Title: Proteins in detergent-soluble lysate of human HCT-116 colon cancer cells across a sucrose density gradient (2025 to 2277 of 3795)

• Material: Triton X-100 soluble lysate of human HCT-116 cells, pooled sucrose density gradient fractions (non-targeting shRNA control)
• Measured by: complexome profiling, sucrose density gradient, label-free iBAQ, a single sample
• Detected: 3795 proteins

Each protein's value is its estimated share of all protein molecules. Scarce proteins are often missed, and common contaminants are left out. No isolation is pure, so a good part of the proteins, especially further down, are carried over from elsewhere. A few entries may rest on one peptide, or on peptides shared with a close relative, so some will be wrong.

symbol,protein,amount (ppm)
CAMLG,Guided entry of tail-anchored proteins factor CAMLG,12
COG7,Conserved oligomeric Golgi complex subunit 7,12
SLC20A1,Sodium-dependent phosphate transporter 1,12
ACLY,ATP-citrate synthase,12
PUDP,Pseudouridine-5'-phosphatase,12
PNPLA2,Patatin-like phospholipase domain-containing protein 2,12
LIPA,Lysosomal acid lipase/cholesteryl ester hydrolase,12
RABIF,Guanine nucleotide exchange factor MSS4,12
ABHD12,Lysophosphatidylserine lipase ABHD12,12
CDS1,Phosphatidate cytidylyltransferase 1,12
PELP1,"Proline-, glutamic acid- and leucine-rich protein 1",12
RMDN1,Regulator of microtubule dynamics protein 1,12
MSLN,Mesothelin,12
PSMB5,Proteasome subunit beta type-5,12
PRR4,Proline-rich protein 4,12
GNA11,Guanine nucleotide-binding protein subunit alpha-11,12
UQCR11,Cytochrome b-c1 complex subunit 10,12
CACUL1,CDK2-associated and cullin domain-containing protein 1,12
MDN1,Midasin,12
DDX6,Probable ATP-dependent RNA helicase DDX6,12
UBE2L6,Ubiquitin/ISG15-conjugating enzyme E2 L6,12
PPP1R12A,Protein phosphatase 1 regulatory subunit 12A,12
ATP1A4,Sodium/potassium-transporting ATPase subunit alpha-4,12
NDRG2,Protein NDRG2,12
BCAP31,B-cell receptor-associated protein 31,12
BECN1,Beclin-1,12
KPNA3,Importin subunit alpha-4,12
OSTF1,Osteoclast-stimulating factor 1,12
CAST,Calpastatin,12
TIPRL,TIP41-like protein,12
MVD,Diphosphomevalonate decarboxylase,12
TRPM4,Transient receptor potential cation channel subfamily M member 4,12
ITGAV,Integrin alpha-V,12
SRRT,Serrate RNA effector molecule homolog,12
EIF2AK2,"Interferon-induced, double-stranded RNA-activated protein kinase",11
CDC34,Ubiquitin-conjugating enzyme E2 R1,11
ERG28,Ergosterol biosynthetic protein 28 homolog,11
CDIPT,CDP-diacylglycerol--inositol 3-phosphatidyltransferase,11
FBXO6,F-box only protein 6,11
CLN6,Ceroid-lipofuscinosis neuronal protein 6,11
ACSL1,Long-chain-fatty-acid--CoA ligase 1,11
RO60,RNA-binding protein RO60,11
WNT16,Protein Wnt-16,11
SEZ6L2,Seizure 6-like protein 2,11
SAP30BP,SAP30-binding protein,11
ENPP4,Bis(5'-adenosyl)-triphosphatase ENPP4,11
SLC37A3,Sugar phosphate exchanger 3,11
TBCE,Tubulin-specific chaperone E,11
SRRM1,Serine/arginine repetitive matrix protein 1,11
PRXL2A,Peroxiredoxin-like 2A,11
FTO,Alpha-ketoglutarate-dependent dioxygenase FTO,11
NADK2,"NAD kinase 2, mitochondrial",11
CNPY2,Protein canopy homolog 2,11
EIF4A2,Eukaryotic initiation factor 4A-II,11
CUL3,Cullin-3,11
ACP2,Lysosomal acid phosphatase,11
PTRHD1,Putative peptidyl-tRNA hydrolase PTRHD1,11
SLC1A4,Neutral amino acid transporter A,11
MT-CO1,Cytochrome c oxidase subunit 1,11
ANXA7,Annexin A7,11
SSB,Lupus La protein,11
PPIL4,Peptidyl-prolyl cis-trans isomerase-like 4,11
LYZ,Lysozyme C,11
TUBG1,Tubulin gamma-1 chain,11
TWF1,Twinfilin-1,11
SLC25A19,Mitochondrial thiamine pyrophosphate carrier,11
TMEM126A,Transmembrane protein 126A,11
CLCN3,Chloride channel protein,11
GORASP2,Golgi reassembly-stacking protein 2,11
PQLC3,PQ-loop repeat-containing protein 3,11
LGALSL,Galectin-related protein,11
COG1,Conserved oligomeric Golgi complex subunit 1,11
CST6,Cystatin-M,11
CTSA,Carboxypeptidase,11
UBIAD1,UbiA prenyltransferase domain-containing protein 1,11
PIGG,GPI ethanolamine phosphate transferase 2,11
SPINT1,Kunitz-type protease inhibitor 1,11
FOLR1,Folate receptor alpha,11
RTL8A,Retrotransposon Gag-like protein 8A,11
C6orf120,UPF0669 protein C6orf120,11
DNASE1L1,Deoxyribonuclease-1-like 1,10
PMVK,Phosphomevalonate kinase,10
IVD,"Isovaleryl-CoA dehydrogenase, mitochondrial",10
BAD,Bcl2-associated agonist of cell death,10
RAB5IF,GEL complex subunit OPTI,10
RPL3,Large ribosomal subunit protein uL3,10
RP13-360B22.2,Transmembrane protein 164,10
PGM2,Phosphopentomutase,10
ACBD3,Golgi resident protein GCP60,10
ITGA5,Integrin alpha-5,10
HSF1,Heat shock factor protein 1,10
MICB,MHC class I polypeptide-related sequence B,10
WBP2,WW domain-binding protein 2,10
NLE1,Notchless protein homolog 1,10
DDX39A,ATP-dependent RNA helicase DDX39A,10
KRAS,GTPase KRas,10
EMC1,ER membrane protein complex subunit 1,10
FAM219B,"Chromosome 15 open reading frame 17, isoform CRA_b",10
RTN4IP1,"NAD(P)H oxidoreductase RTN4IP1, mitochondrial",10
DOLPP1,Dolichyldiphosphatase 1,10
SULT1A2,Sulfotransferase 1A2,10
RBM4,RNA-binding protein 4,10
FAM213B,Prostamide/prostaglandin F synthase,10
SKP1,S-phase kinase-associated protein 1,10
NUDCD1,NudC domain-containing protein 1,10
DDX1,ATP-dependent RNA helicase DDX1,10
TRIM23,E3 ubiquitin-protein ligase TRIM23,10
PSEN1,Presenilin,10
PLXNB2,Plexin-B2,10
UBL3,Ubiquitin-like protein 3,10
ANKH,Mineralization regulator ANKH,10
SMAD2,Mothers against decapentaplegic homolog,9.9
ABHD17A,Alpha/beta hydrolase domain-containing protein 17A,9.9
UBAC2,Ubiquitin-associated domain-containing protein 2,9.9
SNAPIN,SNARE-associated protein Snapin,9.8
IDI1,Isopentenyl-diphosphate Delta-isomerase 1,9.8
DHRS4,Dehydrogenase/reductase SDR family member 4,9.8
PHLDA1,Pleckstrin homology-like domain family A member 1,9.8
ADCY3,Adenylate cyclase type 3,9.7
RFC3,Replication factor C subunit 3,9.7
IRF2BPL,Probable E3 ubiquitin-protein ligase IRF2BPL,9.7
LYRM7,Complex III assembly factor LYRM7,9.7
DYNC1I2,Cytoplasmic dynein 1 intermediate chain 2,9.7
TK1,Thymidine kinase,9.6
HDHD2,Haloacid dehalogenase-like hydrolase domain-containing protein 2,9.6
TMX4,Thioredoxin-related transmembrane protein 4,9.6
OSBPL10,Oxysterol-binding protein-related protein 10,9.6
MAP1S,Microtubule-associated protein 1S,9.6
AP1G1,AP-1 complex subunit gamma-1,9.5
TMEM161A,Transmembrane protein 161A,9.5
RARS1,"Arginine--tRNA ligase, cytoplasmic",9.5
ALDH9A1,4-trimethylaminobutyraldehyde dehydrogenase,9.5
LIMA1,LIM domain and actin-binding protein 1,9.5
SLC12A9,Solute carrier family 12 member 9,9.5
TIMMDC1,"Complex I assembly factor TIMMDC1, mitochondrial",9.5
ARFGAP2,ADP-ribosylation factor GTPase-activating protein 2,9.5
HPSE,Heparanase,9.5
GCAT,"2-amino-3-ketobutyrate coenzyme A ligase, mitochondrial",9.5
POMGNT2,"Protein O-linked-mannose beta-1,4-N-acetylglucosaminyltransferase 2",9.5
RSU1,Ras suppressor protein 1,9.4
UBA6,Ubiquitin-like modifier-activating enzyme 6,9.4
DCP1A,mRNA-decapping enzyme 1A,9.4
TM7SF2,Delta(14)-sterol reductase TM7SF2,9.4
COG3,Conserved oligomeric Golgi complex subunit 3,9.3
STX10,Syntaxin-10,9.3
TSG101,Tumor susceptibility gene 101 protein,9.3
CLCN7,H(+)/Cl(-) exchange transporter 7,9.3
KRT87P,Putative keratin-87 protein,9.3
LSG1,Large subunit GTPase 1 homolog,9.2
EIF2S2,Eukaryotic translation initiation factor 2 subunit 2,9.2
DAG1,Dystroglycan 1,9.2
FAM162A,Protein FAM162A,9.1
MYO5A,Unconventional myosin-Va,9.1
WUGSC:H_RG122E10.2a,Rhomboid domain-containing protein 2,9.1
PSMB2,Proteasome subunit beta type-2,9.1
SMIM10L1,Small integral membrane protein 10-like protein 1,9.1
DEFA3,Neutrophil defensin 3,9.1
FKBP8,Peptidyl-prolyl cis-trans isomerase FKBP8,9.1
YTHDF2,YTH domain-containing family protein 2,9.1
DHPS,Deoxyhypusine synthase,9.1
GNG12,Guanine nucleotide-binding protein G(I)/G(S)/G(O) subunit gamma-12,9
PEX2,Peroxisome biogenesis factor 2,9
WDR77,Methylosome protein WDR77,9
S100A2,Protein S100-A2,9
ST20-MTHFS,ST20-MTHFS readthrough,9
SLC38A3,Sodium-coupled neutral amino acid transporter 3,9
HLTF,Helicase-like transcription factor,9
SMC2,Structural maintenance of chromosomes protein 2,9
IMUP,Immortalization up-regulated protein,9
AGPAT5,1-acyl-sn-glycerol-3-phosphate acyltransferase epsilon,9
AP2B1,AP-2 complex subunit beta,9
NBAS,NBAS subunit of NRZ tethering complex,8.9
POFUT1,GDP-fucose protein O-fucosyltransferase 1,8.9
EIF3D,Eukaryotic translation initiation factor 3 subunit D,8.9
RTCA,RNA 3'-terminal phosphate cyclase,8.9
TSPAN4,Tetraspanin-4,8.9
ALG9,Mannosyltransferase,8.9
VIM,Vimentin,8.9
CLTA,Clathrin light chain A,8.9
COPB2,Coatomer subunit beta',8.8
RPS3A,Small ribosomal subunit protein eS1,8.8
DPP3,Dipeptidyl peptidase 3,8.8
PTGR2,Uncharacterized protein,8.8
PTBP3,Polypyrimidine tract-binding protein 3,8.8
LNPEP,Leucyl-cystinyl aminopeptidase,8.8
CLN5,Ceroid-lipofuscinosis neuronal protein 5,8.8
FBXL2,F-box/LRR-repeat protein 2,8.7
RPL5,Large ribosomal subunit protein uL18,8.7
COPG1,Coatomer subunit gamma-1,8.7
SPNS1,Protein spinster homolog 1,8.7
PRXL2C,Peroxiredoxin-like 2C,8.6
WFS1,Wolframin,8.6
MT-ND1,NADH-ubiquinone oxidoreductase chain 1,8.6
SURF1,Surfeit locus protein 1,8.6
GFM1,"Elongation factor G, mitochondrial",8.6
HDDC2,5'-deoxynucleotidase HDDC2,8.5
DAZAP1,DAZ-associated protein 1,8.5
HNRNPAB,Heterogeneous nuclear ribonucleoprotein A/B,8.5
AP1B1,AP-1 complex subunit beta-1,8.4
VPS51,Vacuolar protein sorting-associated protein 51 homolog,8.4
CHTF8,Chromosome transmission fidelity protein 8 homolog,8.4
GGA1,ADP-ribosylation factor-binding protein GGA1,8.4
ABCB1,ATP-dependent translocase ABCB1,8.4
PNPLA6,Patatin-like phospholipase domain-containing protein 6,8.4
ECI2,"Enoyl-CoA delta isomerase 2, mitochondrial",8.4
STARD5,StAR-related lipid transfer protein 5,8.4
NOLC1,Nucleolar and coiled-body phosphoprotein 1,8.4
FABP6,Gastrotropin,8.4
SHC1,SHC-transforming protein 1,8.3
PAFAH1B1,Platelet-activating factor acetylhydrolase IB subunit beta,8.3
NMT1,Glycylpeptide N-tetradecanoyltransferase 1,8.3
PPP2R2A,Serine/threonine-protein phosphatase 2A 55 kDa regulatory subunit B alpha isoform,8.3
PRKACB,cAMP-dependent protein kinase catalytic subunit beta,8.3
HMGCL,"Hydroxymethylglutaryl-CoA lyase, mitochondrial",8.3
NUP54,Nucleoporin p54,8.3
XPNPEP1,Xaa-Pro aminopeptidase 1,8.3
DNAL4,"Dynein light chain 4, axonemal",8.2
HMCES,Embryonic stem cell-specific 5-hydroxymethylcytosine-binding protein,8.2
ECE1,Endothelin-converting enzyme 1,8.2
AIMP1,Aminoacyl tRNA synthase complex-interacting multifunctional protein 1,8.1
NDUFV3,"NADH dehydrogenase [ubiquinone] flavoprotein 3, mitochondrial",8.1
PIGU,GPI-anchor transamidase component PIGU,8.1
PRKAR2A,cAMP-dependent protein kinase type II-alpha regulatory subunit,8.1
B4GALT1,"Beta-1,4-galactosyltransferase 1",8.1
CTSL,Procathepsin L,8.1
GSPT2,Eukaryotic peptide chain release factor GTP-binding subunit ERF3B,8
GPC1,Glypican-1,8
KTN1,Kinectin,7.9
PGM3,Phosphoacetylglucosamine mutase,7.9
DFFB,DNA fragmentation factor subunit beta,7.9
CALM3,Calmodulin-3,7.9
DNAJB6,DnaJ homolog subfamily B member 6,7.9
PSMG1,Proteasome assembly chaperone 1,7.9
ABCB10,"ATP-binding cassette sub-family B member 10, mitochondrial",7.9
EPS8,Epidermal growth factor receptor kinase substrate 8,7.8
ACADS,"Short-chain-specific acyl-CoA dehydrogenase, mitochondrial",7.8
TRAPPC3,Trafficking protein particle complex subunit 3,7.8
PLCB3,"1-phosphatidylinositol 4,5-bisphosphate phosphodiesterase beta-3",7.8
Em:AP000351.3,Em:AP000351.3 protein,7.7
SNRPN,Small nuclear ribonucleoprotein-associated protein N,7.7
CLPX,"ATP-dependent clpX-like chaperone, mitochondrial",7.7
SLC6A6,Transporter,7.7
RHBDD1,Rhomboid-related protein 4,7.7
S100A3,Protein S100-A3,7.6
RAB17,Ras-related protein Rab-17,7.6
TBC1D15,TBC1 domain family member 15,7.5
NAA38,"N-alpha-acetyltransferase 38, NatC auxiliary subunit",7.5
MTFP1,Mitochondrial fission process protein 1,7.5
KDELR3,ER lumen protein-retaining receptor 3,7.5
INTS2,Integrator complex subunit 2,7.5
APH1A,Anterior pharynx defective 1 homolog A (C. elegans),7.5
NMRAL1,NmrA-like family domain-containing protein 1,7.5
PLA2G4A,Cytosolic phospholipase A2,7.4